Title: Protein composition of Campylobacter jejuni 81116 periplasmic extracts

Campylobacter jejuni 81116 was grown overnight under microaerobic conditions in brain heart infusion broth with fetal bovine serum. Periplasmic proteins were released by a cold sucrose–EDTA osmotic treatment and analysed by mass spectrometry. The material pools wild-type cells and a double mutant lacking two thiol:disulfide oxidoreductases, the monomeric DsbA1 and the dimeric C8J_1298, which form disulfide bonds in proteins exported across the inner membrane.

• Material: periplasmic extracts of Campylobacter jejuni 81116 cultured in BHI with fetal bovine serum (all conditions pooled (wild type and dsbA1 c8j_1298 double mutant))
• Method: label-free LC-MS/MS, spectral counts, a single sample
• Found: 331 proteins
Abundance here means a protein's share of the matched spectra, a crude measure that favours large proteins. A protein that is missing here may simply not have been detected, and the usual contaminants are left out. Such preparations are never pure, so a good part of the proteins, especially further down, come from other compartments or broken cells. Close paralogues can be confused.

1. DT944_00345 (Major outer membrane protein) — 8.8%
2. YO79_02965 (trimethylamine-N-oxide reductase) — 2.5%
3. napA (Nitrate reductase) — 2.5%
4. peb1A (Bifunctional adhesin/ABC transporter aspartate/glutamate-binding protein PEB1a) — 2.3%
5. tuf (Elongation factor Tu) — 2.1%
6. aspA (Aspartate ammonia-lyase) — 1.9%
7. nifJ (Pyruvate:ferredoxin (Flavodoxin) oxidoreductase) — 1.6%
8. CJS35_05295 (L-aspartate oxidase) — 1.5%
9. F0J77_06135 (Cytochrome-c peroxidase) — 1.5%
10. peb4 (Peptidylprolyl isomerase PEB4) — 1.3%
11. A9333_04980 (Tungsten ABC transporter substrate-binding protein) — 1.3%
12. porA (Group 1 major outer membrane porin protein PorA) — 1.2%
13. B5Y32_01680 (Accessory colonization factor AcfC) — 1.1%
14. Q9RF26 (Flagellin) — 1.1%
15. APU83_00890 (Cytochrome c) — 1.1%
16. BGL21_06665 (Isocitrate dehydrogenase) — 1.1%
17. CGB85_00920 (L-asparagine amidohydrolase) — 1.1%
18. fumC (Fumarate hydratase class II) — 1.1%
19. AJY60_01380 (Polyisoprenoid-binding protein) — 0.95%
20. sucC (Succinate--CoA ligase) — 0.92%
21. FBF98_05940 (Aconitate hydratase B) — 0.9%
22. FO102_05885 (Thiol:disulfide interchange protein DsbA/DsbL) — 0.86%
23. C3H57_03265 (succinate dehydrogenase) — 0.84%
24. B9I30_02865 (Desulfoferrodoxin FeS4 iron-binding domain-containing protein) — 0.78%
25. B5Y32_02590 (Glutathione hydrolase proenzyme) — 0.74%
26. B9Q63_01105 (Periplasmic protein) — 0.71%
27. groEL (Chaperonin GroEL) — 0.69%
28. FZJ47_08855 (C-type cytochrome) — 0.69%
29. FZV72_00655 (Citrate synthase) — 0.67%
30. fusA (Elongation factor G) — 0.67%
31. A0K99_08915 (Thiol:disulfide interchange protein DsbA) — 0.63%
32. BLL34_04570 (C-type cytochrome) — 0.63%
33. JYC20_001555 (Heterodisulfide reductase subunit B) — 0.63%
34. degP (HtrA protease/chaperone protein / Serine protease (Protease DO)) — 0.59%
35. APU83_06535 (Fe(3+) ABC transporter substrate-binding protein) — 0.57%
36. JYC20_000810 (MetQ/NlpA family ABC transporter substrate-binding protein) — 0.57%
37. pyk (Pyruvate kinase) — 0.57%
38. sucD (Succinate--CoA ligase) — 0.55%
39. FC308_05690 (Cj0069 family protein) — 0.55%
40. FVY41_00620 (ABC transporter substrate-binding protein) — 0.55%
41. DVI03_07865 (Protein TolB) — 0.53%
42. GFF90_00940 (2-oxoglutarate ferredoxin oxidoreductase subunit beta) — 0.53%
43. metC (Cystathionine beta-lyase) — 0.48%
44. FRQ07_00765 (ABC transporter substrate-binding protein) — 0.46%
45. cueO (Multicopper oxidase CueO) — 0.46%
46. B7T14_02145 (GMC family oxidoreductase) — 0.46%
47. dnaK (Chaperone protein DnaK) — 0.46%
48. E7N58_07955 (DsbA family protein) — 0.46%
49. BBI66_00550 (Uncharacterized protein) — 0.46%
50. hsrA (DNA-binding response regulator) — 0.44%
51. FLR47_05240 (Polysaccharide export protein) — 0.44%
52. cetZ (Energy taxis response protein CetZ) — 0.42%
53. GFF90_04300 (Cytochrome C) — 0.42%
54. B9Q63_03040 (26 kDa antigen) — 0.42%
55. tig (Trigger factor) — 0.42%
56. JYC20_000529 (PDZ domain-containing protein) — 0.4%
57. C3I27_07520 (Fumarate reductase flavoprotein subunit) — 0.4%
58. FZK63_06740 (ABC transporter substrate-binding protein) — 0.4%
59. B5Y32_01660 (Fused signal transduction protein/response regulator) — 0.38%
60. BLL34_00270 (ATP-binding protein) — 0.38%
61. B6886_07165 (Beta sliding clamp) — 0.38%
62. B6428_05800 (Aryl-sulfate sulfotransferase) — 0.38%
63. BTS81_02710 (Phosphate acetyltransferase) — 0.38%
64. B6428_04320 (Adenylosuccinate lyase) — 0.36%
65. glyA (Serine hydroxymethyltransferase) — 0.36%
66. JYC20_001327 (DNA starvation/stationary phase protection protein) — 0.36%
67. C3H57_06290 (MetQ/NlpA family ABC transporter substrate-binding protein) — 0.34%
68. C3H42_04770 (Outer membrane beta-barrel domain-containing protein) — 0.34%
69. hemL (Glutamate-1-semialdehyde 2,1-aminomutase) — 0.34%
70. napB (Periplasmic nitrate reductase, electron transfer subunit) — 0.34%
71. argG (Argininosuccinate synthase) — 0.34%
72. typA (Large ribosomal subunit assembly factor BipA) — 0.34%
73. BTL12_02095 (Amino acid ABC transporter substrate-binding protein) — 0.34%
74. ackA (Acetate kinase) — 0.32%
75. pfs (adenosylhomocysteine nucleosidase) — 0.32%
76. GFF90_08040 (Chemotaxis protein) — 0.32%
77. B7A03_00735 (M23 family metallopeptidase) — 0.32%
78. C1418_01305 (DUF3373 family protein) — 0.32%
79. C3H48_08905 (Ferritin) — 0.32%
80. B5Y32_09645 (Ferrous iron transporter A) — 0.32%
81. galE (UDP-glucose 4-epimerase) — 0.29%
82. QQI97_000296 (Malate dehydrogenase) — 0.29%
83. GFF90_03185 (Copper chaperone PCu(A)C) — 0.29%
84. rplY (Large ribosomal subunit protein bL25) — 0.29%
85. B6M74_07260 (ABC transporter substrate-binding protein) — 0.29%
86. C3H48_05365 (UDP-glucose 6-dehydrogenase) — 0.29%
87. GFF90_00945 (2-oxoacid:acceptor oxidoreductase subunit alpha) — 0.29%
88. DVI03_00950 (S41 family peptidase) — 0.29%
89. F1P90_08840 (Cytochrome c3 family protein) — 0.29%
90. glmS (Glutamine--fructose-6-phosphate aminotransferase [isomerizing]) — 0.27%
91. tpx (Thiol peroxidase) — 0.27%
92. FYY26_07440 (Periplasmic protein) — 0.27%
93. glnA (Glutamine synthetase) — 0.27%
94. A9333_02385 (Nickel-dependent hydrogenase large subunit) — 0.27%
95. modA (Molybdate ABC transporter substrate-binding protein) — 0.27%
96. NCTC13105_01549 (Aspartate aminotransferase) — 0.27%
97. fldA (Flavodoxin) — 0.25%
98. pepA (Probable cytosol aminopeptidase) — 0.25%
99. FBF98_03575 (Tetratricopeptide repeat protein) — 0.25%
100. YO11_01310 (NAD(P)H-dependent oxidoreductase) — 0.25%
101. B1T03_03815 (DUF6844 domain-containing protein) — 0.25%
102. GTV39_09555 (Lysyl-tRNA synthetase) — 0.25%
103. BG735_04255 (Methionine adenosyltransferase) — 0.25%
104. F9U28_02735 (Lipoprotein) — 0.23%
105. bamA (Outer membrane protein assembly factor BamA) — 0.23%
106. B6428_07460 (D-3-phosphoglycerate dehydrogenase) — 0.23%
107. F1P90_03035 (Biotin carboxylase) — 0.23%
108. trxA (Thioredoxin) — 0.23%
109. F8Y55_04905 (Phosphate-binding protein) — 0.21%
110. gatB (Aspartyl/glutamyl-tRNA(Asn/Gln) amidotransferase subunit B) — 0.21%
111. eno (Enolase) — 0.21%
112. NCTC13105_01752 (Periplasmic protein) — 0.21%
113. NCTC13105_01099 (2-hydroxyacid dehydrogenase) — 0.21%
114. C3I27_04880 (SAM-dependent methyltransferase) — 0.21%
115. C3I27_01365 (Cj1289-like C-terminal domain-containing protein) — 0.21%
116. rpoC (DNA-directed RNA polymerase subunit beta') — 0.21%
117. F0F31_06340 (beta-lactamase) — 0.21%
118. B5Y32_05745 (Fructose-bisphosphate aldolase) — 0.21%
119. ribH (6,7-dimethyl-8-ribityllumazine synthase) — 0.21%
120. F8Y55_02120 (Transglycosylase SLT domain-containing protein) — 0.21%
121. uraH (5-hydroxyisourate hydrolase) — 0.21%
122. APU83_02475 (Aminopeptidase P family protein) — 0.21%
123. A0K99_01105 (META domain-containing protein) — 0.21%
124. ppa (Inorganic pyrophosphatase) — 0.21%
125. peb2 (AcfC family adhesin PEB2) — 0.19%
126. prs (Ribose-phosphate pyrophosphokinase) — 0.19%
127. ccoO (Cytochrome c oxidase subunit CcoO) — 0.19%
128. B6428_04230 (Phospholipid-binding protein MlaC) — 0.19%
129. murA (UDP-N-acetylglucosamine 1-carboxyvinyltransferase) — 0.19%
130. valS (Valine--tRNA ligase) — 0.19%
131. DVI03_00960 (Chaperone protein ClpB) — 0.19%
132. thrS (Threonine--tRNA ligase) — 0.19%
133. E7N58_05240 (Amidohydrolase) — 0.19%
134. gyrB (DNA gyrase subunit B) — 0.19%
135. JYC20_000752 (Ankyrin repeat domain-containing protein) — 0.19%
136. C3H57_09210 (Uncharacterized protein) — 0.19%
137. A0K99_07760 (Cbb3-type cytochrome oxidase assembly protein CcoS) — 0.19%
138. DR713_01205 (Flagellar hook protein FlgE) — 0.19%
139. rpmA (Large ribosomal subunit protein bL27) — 0.19%
140. hslU (ATP-dependent protease ATPase subunit HslU) — 0.19%
141. rho (Transcription termination factor Rho) — 0.19%
142. BTS81_06785 (Saccharopine dehydrogenase family protein) — 0.17%
143. luxS (S-ribosylhomocysteine lyase) — 0.17%
144. rplB (Large ribosomal subunit protein uL2) — 0.17%
145. tenA (Aminopyrimidine aminohydrolase) — 0.17%
146. acpP (Acyl carrier protein) — 0.17%
147. carB (Carbamoyl phosphate synthase large chain) — 0.17%
148. purD (Phosphoribosylamine--glycine ligase) — 0.17%
149. rpoB (DNA-directed RNA polymerase subunit beta) — 0.17%
150. gap (Glyceraldehyde-3-phosphate dehydrogenase) — 0.17%
151. atpD (ATP synthase subunit beta) — 0.17%
152. HS23.05 (Putative methyltransferase) — 0.17%
153. atpA (ATP synthase subunit alpha) — 0.17%
154. ychF (Ribosome-binding ATPase YchF) — 0.17%
155. FBF98_05220 (MetQ/NlpA family ABC transporter substrate-binding protein) — 0.17%
156. aspS (Aspartate--tRNA(Asp/Asn) ligase) — 0.17%
157. tsf (Elongation factor Ts) — 0.17%
158. serC (Phosphoserine aminotransferase) — 0.17%
159. groES (Co-chaperonin GroES) — 0.15%
160. fdhD (Sulfur carrier protein FdhD) — 0.15%
161. GSU20_06425 (Insulinase family protein) — 0.15%
162. DVI07_05695 (Phosphomannomutase/phosphoglucomutase) — 0.15%
163. rplM (Large ribosomal subunit protein uL13) — 0.15%
164. msrP (Protein-methionine-sulfoxide reductase catalytic subunit MsrP) — 0.15%
165. pckA (Phosphoenolpyruvate carboxykinase (ATP)) — 0.15%
166. ilvE (Branched-chain-amino-acid aminotransferase) — 0.15%
167. JYC20_000552 (DUF411 domain-containing protein) — 0.15%
168. E7N58_04510 (NAD(P)-dependent alcohol dehydrogenase) — 0.15%
169. B6428_03745 (Lipoprotein) — 0.15%
170. CGB85_08490 (Molybdopterin adenylyltransferase) — 0.15%
171. C3H42_07205 (Enoyl-ACP reductase) — 0.15%
172. BGL08_04690 (Deacylase) — 0.15%
173. htpG (Chaperone protein HtpG) — 0.15%
174. GSU20_08225 (Ribonucleoside-diphosphate reductase subunit beta) — 0.15%
175. APU83_02595 (Type I restriction enzyme R protein N-terminal domain-containing protein) — 0.15%
176. F7N62_07475 (Methyl-accepting chemotaxis protein) — 0.15%
177. B6M74_00275 (Surface exposed lipoprotein JlpA) — 0.15%
178. lpoB (Penicillin-binding protein activator LpoB) — 0.15%
179. A4284_03010 (L-serine dehydratase) — 0.15%
180. A0A5C4YEK4 (Peptidoglycan-associated lipoprotein) — 0.15%
181. FZ783_06700 (malate dehydrogenase (quinone)) — 0.13%
182. ileS (Isoleucine--tRNA ligase) — 0.13%
183. F2N15_03975 (Molybdopterin molybdenumtransferase) — 0.13%
184. pglE (UDP-N-acetylbacillosamine transaminase) — 0.13%
185. JYC20_000619 (Porin family protein) — 0.13%
186. iscS (cysteine desulfurase) — 0.13%
187. pheT (Phenylalanine--tRNA ligase beta subunit) — 0.13%
188. B5Y32_00465 (Transketolase) — 0.13%
189. lpxA (Acyl-[acyl-carrier-protein]--UDP-N-acetylglucosamine O-acyltransferase) — 0.13%
190. argS (Arginine--tRNA ligase) — 0.13%
191. CGB85_03180 (Uncharacterized protein) — 0.13%
192. AA929_00745 (Gluconate 2-dehydrogenase subunit 3 family protein) — 0.13%
193. E7R28_06585 (DUF2920 family protein) — 0.13%
194. B6M74_01970 (DegT/DnrJ/EryC1/StrS aminotransferase family protein) — 0.13%
195. F2N06_02035 (Lactate utilization protein C) — 0.13%
196. BOI94_05675 (UDP-glucuronate decarboxylase) — 0.13%
197. hemN (Coproporphyrinogen-III oxidase) — 0.13%
198. FH034_07670 (Uncharacterized protein) — 0.13%
199. F0K75_06935 (Biotin attachment protein) — 0.13%
200. pseB (UDP-N-acetylglucosamine 4,6-dehydratase) — 0.13%
201. gltX (Glutamate--tRNA ligase) — 0.13%
202. AJY60_02135 (histidine kinase) — 0.13%
203. FRM11_06620 (transaldolase) — 0.13%
204. A9333_00545 (30S ribosomal protein S1) — 0.13%
205. B5Y32_03040 (Chemotaxis phosphatase CheX-like domain-containing protein) — 0.13%
206. proS (Proline--tRNA ligase) — 0.13%
207. ndk (Nucleoside diphosphate kinase) — 0.13%
208. AJY60_03680 (L,D-TPase catalytic domain-containing protein) — 0.13%
209. guaB (Inosine-5'-monophosphate dehydrogenase) — 0.13%
210. GFF90_04030 (Uncharacterized protein) — 0.13%
211. C3H48_09160 (Alanine--tRNA ligase) — 0.13%
212. cysK (Cysteine synthase) — 0.13%
213. gltX1 (Glutamate--tRNA ligase) — 0.11%
214. rpsO (Small ribosomal subunit protein uS15) — 0.11%
215. B6428_02390 (Cytochrome c) — 0.11%
216. AJY60_02930 (Lon protease) — 0.11%
217. LZC39_02075 (M3 family oligoendopeptidase) — 0.11%
218. B5Y32_01520 (Alanine transaminase) — 0.11%
219. F0F31_08400 (WD40 repeat domain-containing protein) — 0.11%
220. pgk (Phosphoglycerate kinase) — 0.11%
221. purA (Adenylosuccinate synthetase) — 0.11%
222. NCTC13105_01319 (2-oxoglutarate oxidoreductase, gamma subunit) — 0.11%
223. FRQ10_00415 (Major outer membrane protein) — 0.11%
224. AJY60_03650 (DNA-binding protein) — 0.11%
225. rplJ (Large ribosomal subunit protein uL10) — 0.11%
226. sodB (Superoxide dismutase) — 0.11%
227. FH034_05190 (Flagellin) — 0.11%
228. rplA (Large ribosomal subunit protein uL1) — 0.11%
229. A9333_01250 (Membrane liproprotein MapA) — 0.11%
230. FYY26_03110 (Periplasmic protein) — 0.11%
231. ribB (3,4-dihydroxy-2-butanone 4-phosphate synthase) — 0.11%
232. GZ535_001705 (DUF1090 domain-containing protein) — 0.11%
233. rplI (Large ribosomal subunit protein bL9) — 0.084%
234. C3I27_04655 (Phosphoribosyltransferase) — 0.084%
235. APU83_08860 (Insulinase family protein) — 0.084%
236. ftsA (Cell division protein FtsA) — 0.084%
237. gyrA (DNA gyrase subunit A) — 0.084%
238. GFF90_03890 (Glycolate oxidase subunit GlcD) — 0.084%
239. FRR45_01920 (Hydrogenase-4 component G) — 0.084%
240. E7N58_06325 (C4-type zinc ribbon domain-containing protein) — 0.084%
241. F0H25_09500 (Adenylate kinase) — 0.084%
242. DVI03_05425 (Sulfate adenylyltransferase) — 0.084%
243. F1N62_06480 (DUF1882 domain-containing protein) — 0.084%
244. F8Y55_05970 (Uncharacterized protein) — 0.084%
245. rplD (Large ribosomal subunit protein uL4) — 0.084%
246. fliY (Flagellar motor switch protein FliN) — 0.084%
247. ddl (D-alanine--D-alanine ligase) — 0.084%
248. Q5Y174 (CmeR) — 0.084%
249. G1BJ34 (Cytolethal distending toxin C) — 0.084%
250. AJY60_02540 (Ornithine carbamoyltransferase) — 0.084%
251. hemE (Uroporphyrinogen decarboxylase) — 0.084%
252. C3I27_05065 (DUF5644 domain-containing protein) — 0.084%
253. B5Y32_00305 (ABC transporter substrate-binding protein) — 0.084%
254. B5Y32_02485 (DUF465 domain-containing protein) — 0.084%
255. mqnC (Cyclic dehypoxanthine futalosine synthase) — 0.084%
256. B5Y32_05250 (2-methylcitrate dehydratase) — 0.084%
257. rplL (Large ribosomal subunit protein bL12) — 0.084%
258. JYC20_000770 (Threonine synthase) — 0.084%
259. trpS (Tryptophan--tRNA ligase) — 0.084%
260. E7N58_06895 (Iron-sulfur cluster-binding protein) — 0.084%
261. lolA (Outer membrane lipoprotein chaperone LolA) — 0.084%
262. AJY60_06420 (Methyltransferase) — 0.084%
263. rplU (Large ribosomal subunit protein bL21) — 0.084%
264. ilvC (Ketol-acid reductoisomerase (NADP(+))) — 0.084%
265. C3H48_04675 (Class I SAM-dependent methyltransferase) — 0.084%
266. FZV72_04450 (Nitronate monooxygenase) — 0.084%
267. tpiA (Triosephosphate isomerase) — 0.084%
268. fabD (Malonyl CoA-acyl carrier protein transacylase) — 0.084%
269. FVY41_06255 (Peptidyl-prolyl cis-trans isomerase) — 0.084%
270. glmM (Phosphoglucosamine mutase) — 0.084%
271. rpsLO (50S ribosomal protein L15) — 0.084%
272. cpn60 (60 kDa chaperonin) — 0.084%
273. F0H25_10035 (Adenylate kinase) — 0.084%
274. cdtA (Cytolethal distending toxin subunit A) — 0.084%
275. rpmB (Large ribosomal subunit protein bL28) — 0.084%
276. B5Y32_01145 (HDOD domain-containing protein) — 0.084%
277. F8Y55_06015 (Uncharacterized protein) — 0.084%
278. rpsF (Small ribosomal subunit protein bS6) — 0.084%
279. rpsD (Small ribosomal subunit protein uS4) — 0.084%
280. fabG (3-oxoacyl-[acyl-carrier-protein] reductase) — 0.084%
281. mqnE (Aminodeoxyfutalosine synthase) — 0.084%
282. C3H48_09095 (Adenylosuccinate lyase) — 0.084%
283. glmU (Bifunctional protein GlmU) — 0.084%
284. rpsB (Small ribosomal subunit protein uS2) — 0.084%
285. rplE (Large ribosomal subunit protein uL5) — 0.063%
286. rpoA (DNA-directed RNA polymerase subunit alpha) — 0.063%
287. F7N65_05810 (Response regulator transcription factor) — 0.063%
288. F0H25_09710 (Bifunctional phosphoribosylaminoimidazolecarboxamide formyltransferase/IMP cyclohydrolase PurH) — 0.063%
289. efp (Elongation factor P) — 0.063%
290. rpsM (Small ribosomal subunit protein uS13) — 0.063%
291. B9Q63_03645 (Histidine triad nucleotide-binding protein) — 0.063%
292. E7M96_06470 (L-glutamate gamma-semialdehyde dehydrogenase) — 0.063%
293. purC (Phosphoribosylaminoimidazole-succinocarboxamide synthase) — 0.063%
294. DVI07_04605 ((Fe-S)-binding protein) — 0.063%
295. pheS (Phenylalanine--tRNA ligase alpha subunit) — 0.063%
296. F0865_05380 (Periplasmic protein) — 0.063%
297. FKE59_06640 (Cytochrome-c peroxidase) — 0.063%
298. recA (Protein RecA) — 0.063%
299. DVI03_03705 (Lipoprotein) — 0.063%
300. hisD (Histidinol dehydrogenase) — 0.063%
301. C3I27_06320 (2,3,4,5-tetrahydropyridine-2,6-carboxylate N-succinyltransferase) — 0.063%
302. frdB (Fumarate reductase iron-sulfur subunit) — 0.063%
303. proA (Gamma-glutamyl phosphate reductase) — 0.063%
304. C3I27_02650 (Amidohydrolase) — 0.063%
305. B5Y32_00575 (Uncharacterized protein) — 0.063%
306. serS (Serine--tRNA ligase) — 0.063%
307. E5I51_01875 (DUF935 family protein) — 0.063%
308. rplF (Large ribosomal subunit protein uL6) — 0.063%
309. purU (Formyltetrahydrofolate deformylase) — 0.063%
310. A0A224AJA9 (Cytolethal distending toxin subunit B) — 0.063%
311. C3I27_06680 (DUF7897 domain-containing protein) — 0.063%
312. asd (Aspartate-semialdehyde dehydrogenase) — 0.063%
313. A0K99_00050 (Periplasmic protein) — 0.063%
314. BLL34_03925 (trimethylamine-N-oxide reductase) — 0.063%
315. trxB (Thioredoxin reductase) — 0.063%
316. C3H42_04375 (Enoyl-[acyl-carrier-protein] reductase) — 0.063%
317. C3H57_01050 (Chemotaxis protein CheY) — 0.063%
318. rpmC (Large ribosomal subunit protein uL29) — 0.063%
319. A0K99_02205 (Chain-length determining protein) — 0.063%
320. kdsA (2-dehydro-3-deoxyphosphooctonate aldolase) — 0.063%
321. BG735_06895 (DUF2891 domain-containing protein) — 0.063%
322. hypE (Hydrogenase expression/formation protein HypE) — 0.063%
323. ppk (Polyphosphate kinase) — 0.063%
324. A0A5T0S480 (ADP-glyceromanno-heptose 6-epimerase) — 0.063%
325. glyS (Glycine--tRNA ligase beta subunit) — 0.063%
326. guaA (GMP synthase [glutamine-hydrolyzing]) — 0.063%
327. YO79_02895 (3-oxoacyl-[acyl-carrier-protein] synthase 2) — 0.063%
328. galU (UTP--glucose-1-phosphate uridylyltransferase) — 0.063%
329. pseA (Pseudaminic acid biosynthesis protein PseA) — 0.063%
330. BG735_07520 (Aminoacyl-histidine dipeptidase) — 0.063%
331. clpP (ATP-dependent Clp protease proteolytic subunit) — 0.063%

The major outer membrane protein ranks highest, followed by trimethylamine-N-oxide reductase and nitrate reductase NapA; other periplasm-facing respiratory proteins include cytochrome c peroxidase and several c-type cytochromes. ABC transporter substrate-binding proteins (the Peb1A aspartate/glutamate binder and a tungstate-binding protein), the chaperone PEB4 and DsbA-family oxidoreductases are also prominent. Cytoplasmic proteins such as elongation factor Tu, aspartate ammonia-lyase and GroEL are detected as well, which is typical of some cytoplasmic leakage in osmotic-shock extracts. Values are shares of total spectral counts, not absolute amounts.